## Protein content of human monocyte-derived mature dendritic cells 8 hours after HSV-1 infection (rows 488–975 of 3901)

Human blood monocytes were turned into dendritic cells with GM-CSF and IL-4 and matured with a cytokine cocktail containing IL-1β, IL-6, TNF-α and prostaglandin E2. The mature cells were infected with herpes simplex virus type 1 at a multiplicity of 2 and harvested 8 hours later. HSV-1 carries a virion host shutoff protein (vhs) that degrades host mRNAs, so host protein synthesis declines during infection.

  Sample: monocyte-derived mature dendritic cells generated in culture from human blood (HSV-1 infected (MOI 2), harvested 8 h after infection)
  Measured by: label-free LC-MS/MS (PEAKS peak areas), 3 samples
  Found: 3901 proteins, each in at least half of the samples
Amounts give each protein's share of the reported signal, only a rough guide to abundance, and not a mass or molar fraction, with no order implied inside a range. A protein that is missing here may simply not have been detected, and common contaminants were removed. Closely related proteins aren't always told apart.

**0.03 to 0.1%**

| symbol | protein id | organism |
| --- | --- | --- |
| ACTN4 | O43707 | Homo sapiens |
| AKR1B1 | P15121 | Homo sapiens |
| AP3B1 | O00203 | Homo sapiens |
| APEH | P13798 | Homo sapiens |
| APEX1 | P27695 | Homo sapiens |
| ARF4 | P18085 | Homo sapiens |
| ARHGAP25 | P42331 | Homo sapiens |
| ATL3 | Q6DD88 | Homo sapiens |
| ATP2A3 | Q93084 | Homo sapiens |
| ATP5MG | O75964 | Homo sapiens |
| BANF1 | O75531 | Homo sapiens |
| BPNT1 | O95861 | Homo sapiens |
| BSG | P35613 | Homo sapiens |
| CCT4 | P50991 | Homo sapiens |
| CCT5 | E9PCA1 | Homo sapiens |
| CD1B | P29016 | Homo sapiens |
| CD59 | P13987 | Homo sapiens |
| CHMP4B | Q9H444 | Homo sapiens |
| CNPY3 | Q9BT09 | Homo sapiens |
| COPB2 | P35606 | Homo sapiens |
| COPZ1 | F8VVA7 | Homo sapiens |
| COX7A2 | P14406 | Homo sapiens |
| CRABP2 | P29373 | Homo sapiens |
| CTSZ | Q9UBR2 | Homo sapiens |
| CYRIA | Q9H0Q0 | Homo sapiens |
| DHX9 | Q08211 | Homo sapiens |
| DYNC1H1 | Q14204 | Homo sapiens |
| ECHS1 | P30084 | Homo sapiens |
| ELOB | B8ZZU8 | Homo sapiens |
| ERP44 | Q9BS26 | Homo sapiens |
| ESD | P10768 | Homo sapiens |
| ETHE1 | O95571 | Homo sapiens |
| EWSR1 | B0QYK0 | Homo sapiens |
| FKBP2 | P26885 | Homo sapiens |
| FNBP1 | Q96RU3 | Homo sapiens |
| FUS | P35637 | Homo sapiens |
| GSPT1 | P15170 | Homo sapiens |
| HNRNPDL | A0A087WUK2 | Homo sapiens |
| HNRNPUL2 | Q1KMD3 | Homo sapiens |
| ITGAX | H3BN02 | Homo sapiens |
| KCTD12 | Q96CX2 | Homo sapiens |
| KHSRP | Q92945 | Homo sapiens |
| LGALS9 | O00182 | Homo sapiens |
| LMAN1 | P49257 | Homo sapiens |
| LPXN | O60711 | Homo sapiens |
| MAN2B1 | O00754 | Homo sapiens |
| MAP2K1 | Q02750 | Homo sapiens |
| MARCKSL1 | P49006 | Homo sapiens |
| MAT2A | P31153 | Homo sapiens |
| MBOAT7 | Q96N66 | Homo sapiens |
| ME2 | P23368 | Homo sapiens |
| METTL7A | H0YI09 | Homo sapiens |
| MMUT | P22033 | Homo sapiens |
| NAPA | P54920 | Homo sapiens |
| NONO | Q15233 | Homo sapiens |
| NUP50 | Q9UKX7 | Homo sapiens |
| PA2G4 | Q9UQ80 | Homo sapiens |
| PAFAH1B1 | P43034 | Homo sapiens |
| PDHB | P11177 | Homo sapiens |
| PI4K2A | Q9BTU6 | Homo sapiens |
| PLEC | Q15149 | Homo sapiens |
| PRMT1 | E9PKG1 | Homo sapiens |
| PSMB3 | P49720 | Homo sapiens |
| PSMB8 | P28062 | Homo sapiens |
| RAD23B | P54727 | Homo sapiens |
| RALY | Q9UKM9 | Homo sapiens |
| RANBP1 | P43487 | Homo sapiens |
| RAP1A | P62834 | Homo sapiens |
| RBM3 | P98179 | Homo sapiens |
| REL | Q04864 | Homo sapiens |
| RPL24 | C9JNW5 | Homo sapiens |
| RPL27 | P61353 | Homo sapiens |
| RPL27A | E9PJD9 | Homo sapiens |
| RPL30 | E5RI99 | Homo sapiens |
| RPL6 | Q02878 | Homo sapiens |
| RPS13 | P62277 | Homo sapiens |
| RPS16 | P62249 | Homo sapiens |
| RPS18 | P62269 | Homo sapiens |
| RPS9 | A0A024R4M0 | Homo sapiens |
| SDHA | D6RFM5 | Homo sapiens |
| SERBP1 | Q8NC51 | Homo sapiens |
| SERPINB6 | A0A024QZX5 | Homo sapiens |
| SNX2 | O60749 | Homo sapiens |
| SRSF2 | J3QL05 | Homo sapiens |
| SSBP1 | Q04837 | Homo sapiens |
| SSR1 | P43307 | Homo sapiens |
| STAT5A | P42229 | Homo sapiens |
| SYNGR2 | O43760 | Homo sapiens |
| TMEM43 | Q9BTV4 | Homo sapiens |
| UGGT1 | Q9NYU2 | Homo sapiens |
| UL37 | P10221 | Human herpesvirus 1 |
| VAPA | Q9P0L0 | Homo sapiens |
| VPS26A | O75436 | Homo sapiens |
| VPS29 | Q9UBQ0 | Homo sapiens |

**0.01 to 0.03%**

| gene | protein id | matched species |
| --- | --- | --- |
| ABCF3 | Q9NUQ8 | Homo sapiens |
| ABHD10 | Q9NUJ1 | Homo sapiens |
| ABI1 | A0A0A0MRT6 | Homo sapiens |
| ABRACL | Q9P1F3 | Homo sapiens |
| ACAT1 | P24752 | Homo sapiens |
| ACOT9 | Q9Y305 | Homo sapiens |
| ACP1 | P24666 | Homo sapiens |
| ACSL1 | E7EPM6 | Homo sapiens |
| ACSL3 | O95573 | Homo sapiens |
| ACSL4 | O60488 | Homo sapiens |
| ACTBL2 | Q562R1 | Homo sapiens |
| ACTN1 | P12814 | Homo sapiens |
| ADH5 | P11766 | Homo sapiens |
| ADK | P55263 | Homo sapiens |
| AGFG1 | P52594 | Homo sapiens |
| AGFG2 | O95081 | Homo sapiens |
| AGK | E9PC15 | Homo sapiens |
| AGPS | O00116 | Homo sapiens |
| AHSA1 | O95433 | Homo sapiens |
| AIFM1 | O95831 | Homo sapiens |
| AIMP1 | Q12904 | Homo sapiens |
| AIMP2 | Q13155 | Homo sapiens |
| AIP | O00170 | Homo sapiens |
| AKR7A2 | O43488 | Homo sapiens |
| ALCAM | Q13740 | Homo sapiens |
| ALDH9A1 | P49189 | Homo sapiens |
| ALG2 | Q9H553 | Homo sapiens |
| ALOX15B | O15296 | Homo sapiens |
| ALYREF | E9PB61 | Homo sapiens |
| AP1B1 | C9J1E7 | Homo sapiens |
| AP1M1 | Q9BXS5 | Homo sapiens |
| AP2A1 | O95782 | Homo sapiens |
| AP2B1 | P63010 | Homo sapiens |
| AP2M1 | E9PFW3 | Homo sapiens |
| AP2S1 | P53680 | Homo sapiens |
| APOBR | Q0VD83 | Homo sapiens |
| ARAP1 | E7EU13 | Homo sapiens |
| ARCN1 | B0YIW6 | Homo sapiens |
| ARF5 | P84085 | Homo sapiens |
| ARHGEF2 | V9GYM8 | Homo sapiens |
| ARRB1 | P49407 | Homo sapiens |
| ASMTL | O95671 | Homo sapiens |
| ATG3 | Q9NT62 | Homo sapiens |
| ATIC | P31939 | Homo sapiens |
| ATP1B3 | P54709 | Homo sapiens |
| ATP2A2 | H7C5W9 | Homo sapiens |
| ATP5F1D | P30049 | Homo sapiens |
| ATP5J2-PTCD1 | G3V325 | Homo sapiens |
| ATP5ME | P56385 | Homo sapiens |
| ATP5MK | Q96IX5 | Homo sapiens |
| ATP5PF | P18859 | Homo sapiens |
| ATP6V0D1 | P61421 | Homo sapiens |
| ATP6V1C1 | P21283 | Homo sapiens |
| ATP6V1F | Q16864 | Homo sapiens |
| ATP6V1H | Q9UI12 | Homo sapiens |
| BAX | Q07812 | Homo sapiens |
| BTF3 | P20290 | Homo sapiens |
| BZW1 | Q7L1Q6 | Homo sapiens |
| CAND1 | Q86VP6 | Homo sapiens |
| CAPN2 | P17655 | Homo sapiens |
| CASP3 | P42574 | Homo sapiens |
| CBR1 | P16152 | Homo sapiens |
| CBR3 | O75828 | Homo sapiens |
| CCDC6 | Q16204 | Homo sapiens |
| CD86 | H7C4F8 | Homo sapiens |
| CDA | P32320 | Homo sapiens |
| CDV3 | Q9UKY7 | Homo sapiens |
| CELF2 | A0A0J9YXJ0 | Homo sapiens |
| CKAP4 | Q07065 | Homo sapiens |
| CLINT1 | Q14677 | Homo sapiens |
| CLTA | P09496 | Homo sapiens |
| CMPK1 | P30085 | Homo sapiens |
| COX5A | H3BNX8 | Homo sapiens |
| CPPED1 | Q9BRF8 | Homo sapiens |
| CPSF6 | Q16630 | Homo sapiens |
| CPT1A | P50416 | Homo sapiens |
| CPVL | Q9H3G5 | Homo sapiens |
| CRYZ | Q08257 | Homo sapiens |
| CSF2RA | P15509 | Homo sapiens |
| CSK | P41240 | Homo sapiens |
| CTSL | P07711 | Homo sapiens |
| CYB5B | O43169 | Homo sapiens |
| CYBB | P04839 | Homo sapiens |
| CYCS | C9JFR7 | Homo sapiens |
| DARS1 | P14868 | Homo sapiens |
| DAZAP1 | K7EQ55 | Homo sapiens |
| DCTN2 | Q13561 | Homo sapiens |
| DDX1 | A0A087X2G1 | Homo sapiens |
| DDX17 | Q92841 | Homo sapiens |
| DDX39B | Q13838 | Homo sapiens |
| DDX6 | P26196 | Homo sapiens |
| DEK | P35659 | Homo sapiens |
| DHRS7 | Q9Y394 | Homo sapiens |
| DIAPH1 | A0A0G2JH68 | Homo sapiens |
| DLST | P36957 | Homo sapiens |
| DNAJB11 | Q9UBS4 | Homo sapiens |
| DNM2 | P50570 | Homo sapiens |
| DPP3 | G3V180 | Homo sapiens |
| DST | Q03001 | Homo sapiens |
| DYNC1I2 | Q13409 | Homo sapiens |
| DYNLL1 | P63167 | Homo sapiens |
| DYNLRB1 | B1AKR6 | Homo sapiens |
| EFHD2 | Q96C19 | Homo sapiens |
| EIF2S1 | P05198 | Homo sapiens |
| EIF2S2 | P20042 | Homo sapiens |
| EIF3A | Q14152 | Homo sapiens |
| EIF3D | O15371 | Homo sapiens |
| EIF3E | P60228 | Homo sapiens |
| EIF3F | O00303 | Homo sapiens |
| EIF3I | Q13347 | Homo sapiens |
| EIF3J | O75822 | Homo sapiens |
| EIF3M | Q7L2H7 | Homo sapiens |
| EIF4A3 | P38919 | Homo sapiens |
| EIF4E | P06730 | Homo sapiens |
| EIF4G1 | Q04637 | Homo sapiens |
| EIF5 | P55010 | Homo sapiens |
| EIF6 | P56537 | Homo sapiens |
| ELAVL1 | Q15717 | Homo sapiens |
| ELOC | E5RHG8 | Homo sapiens |
| EML4 | Q9HC35 | Homo sapiens |
| EPB41L2 | E9PHY5 | Homo sapiens |
| ERH | P84090 | Homo sapiens |
| ESYT2 | A0A087WXU3 | Homo sapiens |
| ETF1 | P62495 | Homo sapiens |
| ETFB | P38117 | Homo sapiens |
| EVI2B | P34910 | Homo sapiens |
| F11R | Q9Y624 | Homo sapiens |
| FABP3 | S4R371 | Homo sapiens |
| FKBP15 | Q5T1M5 | Homo sapiens |
| FKBP3 | Q00688 | Homo sapiens |
| FLNB | E7EN95 | Homo sapiens |
| FUBP1 | Q96AE4 | Homo sapiens |
| GABARAPL2 | P60520 | Homo sapiens |
| GARS1 | P41250 | Homo sapiens |
| GART | P22102 | Homo sapiens |
| GCA | P28676 | Homo sapiens |
| GCN1 | Q92616 | Homo sapiens |
| GET3 | O43681 | Homo sapiens |
| GFPT1 | Q06210 | Homo sapiens |
| GLO1 | Q04760 | Homo sapiens |
| GLRX | P35754 | Homo sapiens |
| GNA13 | Q14344 | Homo sapiens |
| GNAI3 | P08754 | Homo sapiens |
| GNB4 | Q9HAV0 | Homo sapiens |
| GNG5 | P63218 | Homo sapiens |
| GOT2 | P00505 | Homo sapiens |
| GPD2 | P43304 | Homo sapiens |
| GRB2 | P62993 | Homo sapiens |
| GRHPR | Q9UBQ7 | Homo sapiens |
| GYG1 | P46976 | Homo sapiens |
| H1-5 | P16401 | Homo sapiens |
| H2AZ1 | P0C0S5 | Homo sapiens |
| H3BN98 | H3BN98 | Homo sapiens |
| H6PD | O95479 | Homo sapiens |
| HADH | Q16836 | Homo sapiens |
| HLA-DMB | P28068 | Homo sapiens |
| HLA-DQA1 | P01909 | Homo sapiens |
| HM13 | Q8TCT9 | Homo sapiens |
| HMGA1 | P17096 | Homo sapiens |
| HNRNPH2 | P55795 | Homo sapiens |
| HNRNPH3 | P31942 | Homo sapiens |
| HNRNPL | P14866 | Homo sapiens |
| HNRNPUL1 | Q9BUJ2 | Homo sapiens |
| HPCAL1 | P37235 | Homo sapiens |
| HPRT1 | P00492 | Homo sapiens |
| HSD11B1 | P28845 | Homo sapiens |
| HSD17B10 | Q99714 | Homo sapiens |
| HSD17B12 | Q53GQ0 | Homo sapiens |
| IDH3A | P50213 | Homo sapiens |
| IDH3G | P51553 | Homo sapiens |
| IMPA1 | P29218 | Homo sapiens |
| IMPDH1 | C9J381 | Homo sapiens |
| IMPDH2 | P12268 | Homo sapiens |
| IPO7 | O95373 | Homo sapiens |
| IRF4 | Q15306 | Homo sapiens |
| IST1 | P53990 | Homo sapiens |
| KHDRBS1 | Q07666 | Homo sapiens |
| KIF5B | P33176 | Homo sapiens |
| KTN1 | Q86UP2 | Homo sapiens |
| LAMP2 | P13473 | Homo sapiens |
| LAMTOR1 | Q6IAA8 | Homo sapiens |
| LAMTOR3 | Q9UHA4 | Homo sapiens |
| LAMTOR5 | E9PLX3 | Homo sapiens |
| LONP1 | P36776 | Homo sapiens |
| LPCAT2 | Q7L5N7 | Homo sapiens |
| LRSAM1 | Q6UWE0 | Homo sapiens |
| LYPLA1 | O75608 | Homo sapiens |
| LYPLA2 | O95372 | Homo sapiens |
| MARS1 | P56192 | Homo sapiens |
| MAT2B | Q9NZL9 | Homo sapiens |
| MATR3 | P43243 | Homo sapiens |
| MESD | Q14696 | Homo sapiens |
| MGST1 | P10620 | Homo sapiens |
| MICAL1 | Q8TDZ2 | Homo sapiens |
| MOB1A | Q9H8S9 | Homo sapiens |
| MOB3A | Q96BX8 | Homo sapiens |
| MPO | P05164 | Homo sapiens |
| MREG | Q8N565 | Homo sapiens |
| MTAP | B4DUC8 | Homo sapiens |
| MTDH | Q86UE4 | Homo sapiens |
| MTHFD2 | P13995 | Homo sapiens |
| MVD | P53602 | Homo sapiens |
| MYCBP | Q99417 | Homo sapiens |
| MYO1F | O00160 | Homo sapiens |
| NCEH1 | Q6PIU2 | Homo sapiens |
| NCF2 | P19878 | Homo sapiens |
| NCKAP1L | P55160 | Homo sapiens |
| NDRG1 | Q92597 | Homo sapiens |
| NFKB2 | Q00653 | Homo sapiens |
| NIBAN2 | Q96TA1 | Homo sapiens |
| NIT2 | Q9NQR4 | Homo sapiens |
| NNT | Q13423 | Homo sapiens |
| NOP56 | O00567 | Homo sapiens |
| NPEPPS | E9PLK3 | Homo sapiens |
| NSF | I3L0N3 | Homo sapiens |
| NT5C2 | P49902 | Homo sapiens |
| NUCB1 | Q02818 | Homo sapiens |
| NUDT5 | A6NFX8 | Homo sapiens |
| NUP155 | O75694 | Homo sapiens |
| OGDH | Q02218 | Homo sapiens |
| OXSR1 | O95747 | Homo sapiens |
| PACSIN2 | Q9UNF0 | Homo sapiens |
| PAFAH1B2 | P68402 | Homo sapiens |
| PAICS | P22234 | Homo sapiens |
| PC | P11498 | Homo sapiens |
| PCK2 | Q16822 | Homo sapiens |
| PCMT1 | A0A0A0MRJ6 | Homo sapiens |
| PDCD6IP | Q8WUM4 | Homo sapiens |
| PDHA1 | P08559 | Homo sapiens |
| PEPD | P12955 | Homo sapiens |
| PHB2 | J3KPX7 | Homo sapiens |
| PHPT1 | Q9NRX4 | Homo sapiens |
| PICALM | Q13492 | Homo sapiens |
| PIK3R4 | Q99570 | Homo sapiens |
| PIP4K2A | P48426 | Homo sapiens |
| PITPNB | P48739 | Homo sapiens |
| PLXNB2 | O15031 | Homo sapiens |
| PPM1F | P49593 | Homo sapiens |
| PPP1CB | P62140 | Homo sapiens |
| PPP1R14A | Q96A00 | Homo sapiens |
| PPP1R18 | A0A0G2JHC2 | Homo sapiens |
| PPP1R7 | Q15435 | Homo sapiens |
| PPP2CA | P67775 | Homo sapiens |
| PRCP | P42785 | Homo sapiens |
| PRDX2 | P32119 | Homo sapiens |
| PREP | P48147 | Homo sapiens |
| PRKAR1A | P10644 | Homo sapiens |
| PRKCD | Q05655 | Homo sapiens |
| PRPF19 | Q9UMS4 | Homo sapiens |
| PSAT1 | Q9Y617 | Homo sapiens |
| PSMB10 | P40306 | Homo sapiens |
| PSMB2 | P49721 | Homo sapiens |
| PSMB6 | P28072 | Homo sapiens |
| PSMB9 | P28065 | Homo sapiens |
| PSMC2 | P35998 | Homo sapiens |
| PSMC3 | E9PM69 | Homo sapiens |
| PSMC4 | P43686 | Homo sapiens |
| PSMC5 | P62195 | Homo sapiens |
| PSMC6 | A0A087X2I1 | Homo sapiens |
| PSMD1 | Q99460 | Homo sapiens |
| PSMD11 | O00231 | Homo sapiens |
| PSMD12 | O00232 | Homo sapiens |
| PSMD13 | Q9UNM6 | Homo sapiens |
| PSMD14 | O00487 | Homo sapiens |
| PSMD2 | Q13200 | Homo sapiens |
| PSMD3 | O43242 | Homo sapiens |
| PSMD6 | Q15008 | Homo sapiens |
| PTGS1 | P23219 | Homo sapiens |
| PTPA | Q15257 | Homo sapiens |
| PTPRC | P08575 | Homo sapiens |
| PTPRE | P23469 | Homo sapiens |
| PYGB | P11216 | Homo sapiens |
| RAB10 | P61026 | Homo sapiens |
| RAB18 | Q9NP72 | Homo sapiens |
| RAB1B | Q9H0U4 | Homo sapiens |
| RAB21 | Q9UL25 | Homo sapiens |
| RAB2A | P61019 | Homo sapiens |
| RAB5A | P20339 | Homo sapiens |
| RAB5B | P61020 | Homo sapiens |
| RAB6A | P20340 | Homo sapiens |
| RARS1 | P54136 | Homo sapiens |
| RASSF2 | P50749 | Homo sapiens |
| RIR2 | P10224 | Human herpesvirus 1 |
| RO60 | P10155 | Homo sapiens |
| RPL15 | E7EQV9 | Homo sapiens |
| RPL18A | M0R1A7 | Homo sapiens |
| RPL19 | J3QR09 | Homo sapiens |
| RPL21 | P46778 | Homo sapiens |
| RPL29 | P47914 | Homo sapiens |
| RPL32 | F8W727 | Homo sapiens |
| RPL35 | P42766 | Homo sapiens |
| RPL36 | Q9Y3U8 | Homo sapiens |
| RPL38 | P63173 | Homo sapiens |
| RPL8 | E9PKZ0 | Homo sapiens |
| RPLP0 | P05388 | Homo sapiens |
| RPS10 | P46783 | Homo sapiens |
| RPS14 | P62263 | Homo sapiens |
| RPS15A | P62244 | Homo sapiens |
| RPS17 | P08708 | Homo sapiens |
| RPS19 | P39019 | Homo sapiens |
| RPS26 | P62854 | Homo sapiens |
| RPS27 | P42677 | Homo sapiens |
| RRBP1 | A0A087WVV2 | Homo sapiens |
| RSU1 | Q15404 | Homo sapiens |
| SARS1 | P49591 | Homo sapiens |
| SCAMP2 | O15127 | Homo sapiens |
| SCP2 | P22307 | Homo sapiens |
| SEC31A | D6REX3 | Homo sapiens |
| SEPTIN6 | Q14141 | Homo sapiens |
| SEPTIN9 | Q9UHD8 | Homo sapiens |
| SF3B1 | O75533 | Homo sapiens |
| SF3B2 | Q13435 | Homo sapiens |
| SGPL1 | O95470 | Homo sapiens |
| SH3BP1 | Q9Y3L3 | Homo sapiens |
| SH3KBP1 | Q5JPT2 | Homo sapiens |
| SHMT2 | P34897 | Homo sapiens |
| SIRPA | P78324 | Homo sapiens |
| SKP1 | P63208 | Homo sapiens |
| SLC25A1 | P53007 | Homo sapiens |
| SLC25A20 | O43772 | Homo sapiens |
| SLC25A24 | Q6NUK1 | Homo sapiens |
| SLC27A3 | X6R3N0 | Homo sapiens |
| SLC3A2 | F5GZS6 | Homo sapiens |
| SNRPC | A0A0A0MRR7 | Homo sapiens |
| SNRPD1 | P62314 | Homo sapiens |
| SNRPD2 | P62316 | Homo sapiens |
| SNX3 | O60493 | Homo sapiens |
| SNX6 | A0A0A0MRI2 | Homo sapiens |
| SOAT1 | P35610 | Homo sapiens |
| SPCS1 | Q9Y6A9 | Homo sapiens |
| SPCS2 | Q15005 | Homo sapiens |
| SPCS3 | P61009 | Homo sapiens |
| SPN | P16150 | Homo sapiens |
| SRI | P30626 | Homo sapiens |
| SRP14 | P37108 | Homo sapiens |
| SRSF7 | A0A0B4J1Z1 | Homo sapiens |
| SSB | P05455 | Homo sapiens |
| SSR4 | P51571 | Homo sapiens |
| STRAP | Q9Y3F4 | Homo sapiens |
| STT3B | Q8TCJ2 | Homo sapiens |
| STX7 | O15400 | Homo sapiens |
| SUCLG1 | P53597 | Homo sapiens |
| SUGT1 | Q9Y2Z0 | Homo sapiens |
| SUMO3 | P55854 | Homo sapiens |
| SWAP70 | Q9UH65 | Homo sapiens |
| SYNCRIP | O60506 | Homo sapiens |
| SYNE1 | A0A0C4DG40 | Homo sapiens |
| TAMALIN | Q7Z6J2 | Homo sapiens |
| TAPBP | A0A0A0MSV9 | Homo sapiens |
| TARDBP | A0A087WX29 | Homo sapiens |
| TARS1 | P26639 | Homo sapiens |
| TBC1D13 | Q9NVG8 | Homo sapiens |
| TBCA | E5RHG6 | Homo sapiens |
| TBCB | Q99426 | Homo sapiens |
| TBXAS1 | P24557 | Homo sapiens |
| THRAP3 | Q9Y2W1 | Homo sapiens |
| TIGAR | Q9NQ88 | Homo sapiens |
| TM9SF2 | Q99805 | Homo sapiens |
| TMED2 | Q15363 | Homo sapiens |
| TMED7 | Q9Y3B3 | Homo sapiens |
| TMED9 | Q9BVK6 | Homo sapiens |
| TMOD3 | Q9NYL9 | Homo sapiens |
| TMPO | P42167 | Homo sapiens |
| TMX1 | Q9H3N1 | Homo sapiens |
| TNPO1 | Q92973 | Homo sapiens |
| TOR1AIP1 | Q5JTV8 | Homo sapiens |
| TPD52L2 | O43399 | Homo sapiens |
| TPP2 | P29144 | Homo sapiens |
| TRA2B | P62995 | Homo sapiens |
| TRIM28 | Q13263 | Homo sapiens |
| TRPV2 | Q9Y5S1 | Homo sapiens |
| TRX2 | P10202 | Human herpesvirus 1 |
| TSN | E9PGT1 | Homo sapiens |
| TUBB2A | Q13885 | Homo sapiens |
| TXN2 | Q99757 | Homo sapiens |
| TXNDC5 | Q8NBS9 | Homo sapiens |
| U2AF2 | P26368 | Homo sapiens |
| UBE2N | P61088 | Homo sapiens |
| UL14 | P04291 | Human herpesvirus 1 |
| UL2 | P10186 | Human herpesvirus 1 |
| UL26 | P10210 | Human herpesvirus 1 |
| UL47 | P10231 | Human herpesvirus 1 |
| UPP1 | Q16831 | Homo sapiens |
| UQCRB | P14927 | Homo sapiens |
| US12 | P03170 | Human herpesvirus 1 |
| USO1 | O60763 | Homo sapiens |
| USP5 | P45974 | Homo sapiens |
| VARS | A0A140T936 | Homo sapiens |
| WASHC5 | Q12768 | Homo sapiens |
| WIPF1 | O43516 | Homo sapiens |
| XPNPEP1 | Q9NQW7 | Homo sapiens |
| XPO1 | O14980 | Homo sapiens |
| YARS1 | P54577 | Homo sapiens |
| ZMPSTE24 | O75844 | Homo sapiens |